== Mus musculus Them4 (Acyl-coenzyme A thioesterase THEM4) ==

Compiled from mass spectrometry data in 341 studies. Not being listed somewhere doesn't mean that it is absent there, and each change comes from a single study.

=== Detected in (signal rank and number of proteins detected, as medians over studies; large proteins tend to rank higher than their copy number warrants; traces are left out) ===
  sperm: rank 230 of 4200 (3 studies, 200 to 1100)
  midbrain: rank 660 of 5100 (1 study)
  astrocytes: rank 850 of 6800 (2 studies, 820 to 880)
  forebrain excitatory neurons: rank 770 of 4700 (1 study)
  frontal cortex: rank 930 of 5400 (2 studies, 810 to 1000)
  striatum: rank 1000 of 6100 (6 studies, 660 to 2400)
  hippocampal neurons: rank 1200 of 7300 (2 studies, 500 to 1800)
  nucleus accumbens: rank 800 of 3400 (2 studies, 660 to 940)
  kidney tubules: rank 1100 of 6100 (2 studies)
  olfactory bulb: rank 900 of 3600 (3 studies, 590 to 1000)
  cortex: rank 1000 of 4200 (3 studies, 430 to 1500)
  hypothalamus: rank 1300 of 6200 (6 studies, 980 to 2600)
  brainstem: rank 1200 of 5000 (2 studies, 1000 to 1300)
  cerebellum: rank 1300 of 5500 (9 studies, middle half 760 to 1800)
  prefrontal cortex: rank 1300 of 5600 (4 studies, 910 to 2800)
  cortical neurons: rank 1400 of 6000 (5 studies, 1000 to 3400)
  ventral tegmental area: rank 1100 of 3200 (1 study)
  corpus callosum: rank 1400 of 5100 (2 studies)
  hippocampus: rank 1400 of 4400 (39 studies, middle half 990 to 1800)
  brain: rank 1500 of 5200 (40 studies, middle half 1200 to 1700)
  primary neurons: rank 2000 of 9200 (1 study)
  hepatocytes: rank 1500 of 4900 (4 studies, 790 to 1800)
  round spermatids: rank 1700 of 6100 (2 studies, 1600 to 1800)
  thalamus: rank 2100 of 8800 (1 study)
  cerebral cortex: rank 1600 of 5000 (13 studies, middle half 1300 to 2000)
  cultured hippocampal neurons: rank 1600 of 4400 (1 study)
  Purkinje cells: rank 1200 of 2600 (1 study)
  spinal cord: rank 1400 of 3300 (5 studies, 1100 to 2000)
  brain endothelial cells: rank 1800 of 5500 (3 studies, 1500 to 2100)
  forebrain: rank 2200 of 7600 (1 study)
  muscle: rank 1500 of 3500 (1 study)
  right ventricle: rank 1800 of 4900 (3 studies, 1300 to 2000)
  left atrium: rank 1900 of 5300 (2 studies, 1300 to 2600)
  cardiomyocytes: rank 2000 of 5800 (2 studies)
  dorsal root ganglion: rank 2400 of 7900 (3 studies, 2300 to 2500)
  dentate gyrus granule cell layer: rank 1700 of 3700 (1 study)
  liver: rank 2000 of 5200 (69 studies, middle half 1600 to 2500)
  right atrium: rank 2100 of 5500 (2 studies, 1400 to 2800)
  kidney: rank 2200 of 5500 (22 studies, middle half 1700 to 2800)
  heart: rank 1900 of 4100 (23 studies, middle half 1500 to 2400)
  hippocampal CA pyramidal cell layer: rank 1800 of 3800 (1 study)
  mini-oocytes: rank 2300 of 6000 (1 study)
  retina: rank 2100 of 4600 (8 studies, middle half 2000 to 2500)
  pancreatic islets: rank 2800 of 8500 (2 studies, 1000 to 4500)
  left ventricle: rank 2100 of 4900 (4 studies, 1200 to 2600)
  medial prefrontal cortex: rank 1500 of 2400 (1 study)
  heart infarct border zone: rank 1600 of 2900 (1 study)
  thymus: rank 1800 of 3500 (1 study)
  primary hepatocytes: rank 2200 of 4900 (2 studies, 1900 to 2400)
  testis: rank 2400 of 5900 (7 studies, 1200 to 5600)
  neural retina: rank 2500 of 6200 (2 studies, 2100 to 2900)
  brown adipose tissue: rank 2500 of 6100 (3 studies, 2200 to 4100)
  sciatic nerve: rank 2700 of 6700 (4 studies, 2400 to 3500)
  MIN6 cells: rank 3000 of 8300 (1 study)
  circle of Willis: rank 2200 of 4000 (1 study)
  full-grown oocytes: rank 2200 of 3800 (2 studies, 2000 to 2300)
  colon: rank 3300 of 8700 (2 studies, 1700 to 4800)
  cortico-hippocampal neurons: rank 2200 of 3800 (1 study)
  heart left ventricle: rank 2600 of 5000 (3 studies, 2000 to 3000)
  late 2-cell embryo: rank 2800 of 5200 (2 studies, 2600 to 3000)
  intestine: rank 3500 of 8000 (1 study)
  colon epithelial cells: rank 3200 of 6200 (2 studies, 3000 to 3500)
  diaphragm: rank 3300 of 6100 (1 study)
  MII oocytes: rank 3000 of 5200 (2 studies, 2400 to 3700)
  kidney glomerulus: rank 3900 of 8800 (1 study)
  microglia: rank 3500 of 6700 (6 studies, 2800 to 4600)
  small intestine epithelium: rank 3000 of 4900 (1 study)
  late 1-cell embryo: rank 3200 of 5200 (2 studies, 3100 to 3200)
  soleus muscle: rank 3100 of 4900 (4 studies, 2900 to 3300)
  glomerulus: rank 3800 of 7400 (2 studies, 3700 to 4000)
  embryonic stem cells: rank 3500 of 6200 (2 studies, 2200 to 4900)
  colon epithelium (Mus musculus with Citrobacter rodentium): rank 3600 of 6300 (1 study)
  spinal cord stem cell cultures: rank 4000 of 7700 (1 study)
  spermatocytes: rank 3900 of 7000 (1 study)
  glomeruli: rank 5000 of 9700 (1 study)
  hepatoma cells: rank 4700 of 8600 (1 study)
  cortical astrocytes: rank 4200 of 6500 (1 study)
  T cells: rank 4200 of 6100 (1 study)
  B cells: rank 4500 of 7000 (2 studies, 3900 to 5200)
  jejunum: rank 4800 of 7600 (2 studies, 2800 to 6900)
  embryonic fibroblasts: rank 5200 of 8900 (2 studies, 5000 to 5400)
  large intestine: rank 4700 of 7300 (1 study)
  spermatogonia: rank 4900 of 7300 (1 study)
  Hepa 1-6 cells: rank 5000 of 7800 (1 study)
  lung: rank 5500 of 9100 (3 studies, 4400 to 6500)
  spinal cord macrophages: rank 5400 of 8400 (1 study)
  subcutaneous adipose tissue: rank 5600 of 8700 (1 study)
  visceral adipose tissue: rank 5900 of 8700 (1 study)

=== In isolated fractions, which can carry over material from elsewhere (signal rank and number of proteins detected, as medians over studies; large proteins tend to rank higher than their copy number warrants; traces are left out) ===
  brain, mitochondria: rank 190 of 2100 (2 studies, 87 to 300)
  brain, myelin: rank 280 of 1000 (1 study)
  heart, mitochondria: rank 480 of 3000 (1 study)
  brain and spinal cord, myelin: rank 600 of 4400 (1 study)
  hippocampus, synaptosomes: rank 630 of 4800 (5 studies, 470 to 1200)
  striatum, synaptosomes: rank 920 of 7800 (1 study)
  hippocampus, P2 membrane fraction: rank 570 of 2900 (1 study)
  cerebral cortex, synaptosomes: rank 940 of 6400 (2 studies, 640 to 1200)
  striatum, synaptic membranes: rank 650 of 3000 (1 study)
  prefrontal cortex, synaptic membranes: rank 800 of 3100 (1 study)
  frontal cortex, synaptosomes: rank 800 of 2800 (1 study)
  cortical neuron soma, soma: rank 1500 of 5800 (1 study)
  brain microvessels, microvascular fragments: rank 2100 of 9100 (1 study)
  liver, cytoplasm: rank 1800 of 6600 (1 study)
  cerebral cortex, synaptoneurosomes: rank 2400 of 8600 (1 study)

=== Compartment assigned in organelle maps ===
  mitochondrion: liver

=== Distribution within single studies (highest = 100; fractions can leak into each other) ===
  right ventricle 100, left atrium 49, left ventricle 42, right atrium 39
  brain 100, kidney 48, liver 45
  kidney 100, thymus 27, spleen 22
  brain 100, heart 50, kidney 48, liver 20, down to small intestine 9
  dorsal spinal cord 100, dorsal root ganglion 40, sciatic nerve 33, paw skin 8
  cerebellum 100, hippocampus 71, septum 59, striatum 59, down to olfactory bulb 46
  fractions of 4T1 cells: motile vesicles 100, blebbisomes 59, 2800 g pellet 19, large extracellular vesicles 4

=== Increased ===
  4 weeks vs 1 week of age [brain of C57BL/6J mice]: 2.4-fold (n=9)
  CD3/CD28 activation for 48 h vs non-stimulated, empty vector [primary CD4+ T cells from mice transduced with an empty vector]: quantified only in Control 48 h (n=4)
  spared nerve injury vs sham, 14 days after surgery [L3-5 dorsal root ganglia of 4-week-old female mice]: 1.7-fold (n=5)
  COX10 knockout vs wild type [gastrocnemius muscle of adult male mice]: 3.8-fold (n=3)
  Ssbp1 knockout vs control [ultrapure mitochondria isolated from hearts of 11-week-old mice]: 1.7-fold (n=5)
  Ssbp1 knockout vs control [ultrapure mitochondria isolated from hearts of 17-week-old mice]: 2.6-fold (n=5)
  Polrmt knockout vs control [Percoll-purified mitochondria from hearts of mice]: 1.6-fold (n=9)
  Tfam knockout vs control [Percoll-purified mitochondria from hearts of mice]: 3.4-fold (n=2)
  Mterf4 knockout vs control [Percoll-purified mitochondria from hearts of mice]: 2.8-fold (n=4)
  Lrpprc knockout vs control [Percoll-purified mitochondria from hearts of mice]: 2.5-fold (n=3)
  Twnk knockout vs control [Percoll-purified mitochondria from hearts of mice]: 1.9-fold (n=3)
  4 weeks vs 1 week of age [kidney of C57BL/6J mice]: 3.4-fold (n=10)
  NPLC0393 vs no NPLC0393, both with CCl4 [liver of male C57BL/6 mice]: 1.5-fold (n=3)
  IMT vs vehicle, both on a high-fat diet [liver tissue of adult male C57BL/6N mice on a high-fat diet]: 1.5-fold (n=3)
  4 weeks vs 1 week of age [liver of C57BL/6J mice]: 1.6-fold (n=10)
  p62 T352A knock-in vs p62 wild type, both with hepatocyte Atg7 knockout [cytoplasmic fraction of livers from 3-month-old C57BL/6 mice]: 1.7-fold
  long-acting glucagon analogue vs vehicle, chow diet [liver of mice]: 1.5-fold (n=4)
  24 h 2D culture of primary hepatocytes vs whole liver [primary hepatocytes isolated from liver of adult male C57BL/6NTac mice and 2D-cultured vs liver of adult male C57BL/6NTac mice]: 1.7-fold (n=8)
  Mfn2 knockout vs control, at 8 weeks [YFP-high sorted Purkinje neurons of mice]: 1.8-fold (n=3)
  dietary restriction vs ad libitum feeding [small intestinal crypts of young mice]: 1.7-fold (n=4)
  zygotene vs leptotene spermatocytes [sorted male germ cells from mouse testis]: 3.2-fold (n=3)
  pathogenic Th2 (TSLP + anti-GITR) vs classical Th2 polarisation, in HDAC1 knockout cells [in vitro polarised CD4+ T cells from spleen and lymph nodes of mice]: 1.6-fold (n=4)

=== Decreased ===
  LPS and IL-4 (24 h) vs naive [CD19+ B cells sorted from lymph nodes of adult C57BL/6 mice]: 2.7-fold (n=3)
  anti-CD40 + IL-4 (40 h) vs naive [B cells purified from lymph nodes of adult C57BL/6 mice]: 12-fold (n=3)
  anti-IgM (40 h) vs naive [B cells purified from lymph nodes of adult C57BL/6 mice]: 4.4-fold (n=3)
  anti-IgM + anti-CD40 (40 h) vs naive [B cells purified from lymph nodes of adult C57BL/6 mice]: 1.6-fold (n=3)
  anti-IgM + anti-CD40 + IL-4 (40 h) vs naive [B cells purified from lymph nodes of adult C57BL/6 mice]: 10-fold (n=3)
  anti-IgM + IL-4 (40 h) vs naive [B cells purified from lymph nodes of adult C57BL/6 mice]: 13-fold (n=3)
  wild-type C. rodentium-attached cells (6 dpi) vs uninfected [EpCAM+ colonic epithelial cells sorted from distal colon of C57BL/6 mice]: 2.2-fold (n=3)
  CRM12 C. rodentium-attached cells (6 dpi) vs uninfected [EpCAM+ colonic epithelial cells sorted from distal colon of C57BL/6 mice]: 1.8-fold (n=3)
  AAV wild-type Rbm20 vs PBS, in wild-type mice [hearts of mice]: 1.4-fold (n=4)
  wild-type Citrobacter rodentium infection vs uninfected [intestinal epithelial cells isolated from the colon of mice]: 1.6-fold (n=2)
  unilateral ureteral obstruction vs sham operation [kidney of adult mice]: 5.4-fold (n=5)
  CCl4 vs olive oil control [liver of male C57BL/6 mice]: 1.3-fold (n=3)
  hepatocyte Tsc1 knockout vs wild type [livers of adult female mice after 24 h fasting]: 1.8-fold (n=4)
  hepatocyte Tsc1 knockout with RagA GTP vs wild type [livers of adult female mice after 24 h fasting]: 2.2-fold (n=4)
  advanced NASH (fibrotic) vs normal [liver of mice]: 1.5-fold (n=8)
  hepatocyte-specific Atg7 knockout vs control [cytoplasmic fraction of livers from 3-month-old C57BL/6 mice]: 1.6-fold
  postnatal day 5 vs day 2 [oocytes isolated from mouse ovaries]: 2.9-fold (n=6)
  Pkp2 conditional knockout vs control [right ventricle of mice]: 1.3-fold (n=5)
  high-fat diet, L-NAME and chronic hypoxia vs standard chow diet [right ventricle of adult mice]: 2.1-fold (n=4)

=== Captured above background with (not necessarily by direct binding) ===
  BIN1 isoform 1-TurboID vs cytosolic TurboID proximity labeling [streptavidin pull-downs of TurboID-biotinylated proteins from hippocampus-cortex of adult C57BL/6J mice expressing TurboID in neurons after 5 days of biotin in drinking water]: 2.1-fold (n=9)
  PROX1 pull-down vs IgG control, with benzonase [benzonase-treated chromatin immunoprecipitates from formaldehyde-crosslinked liver of C57BL/6N mice]: quantified only in PROX1 (n=4)
  PROX1 pull-down vs control IgG [anti-PROX1 and control IgG chromatin pull-downs from crosslinked nuclear extracts of liver of adult C57BL/6N mice]: quantified only in PROX1 (n=4)

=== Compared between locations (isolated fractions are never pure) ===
  MoVes vs large EVs [extracellular vesicles from mouse 4T1 breast cancer cells]: 22-fold higher (n=3)
  brain capillary fraction vs whole brain lysate [Mus musculus]: 4.2-fold lower (n=4)
  isolated brain endothelial cells vs full brain tissue [Mus musculus]: 1.9-fold lower (n=4)
  cerebellum vs frontal cortex [Mus musculus]: 1.7-fold higher (n=8)
  cTECs vs mTECs [Mus musculus]: 1.5-fold lower (n=3)
  dorsal spinal cord vs dorsal root ganglia [Mus musculus]: 2.5-fold higher (n=6)
  kidney vs brain [Mus musculus]: 2.1-fold lower (n=2)
  kidney vs brain [Mus musculus]: 1.7-fold lower (n=2)
  liver vs brain [Mus musculus]: 2.2-fold lower (n=2)
  liver vs brain [Mus musculus]: 1.7-fold lower (n=2)
  outer nuclear layer vs photoreceptor segments, in control mice [Mus musculus]: 6.9-fold lower (n=6)
  right atrium vs right ventricle [heart tissue of mice]: 2.3-fold lower (n=3)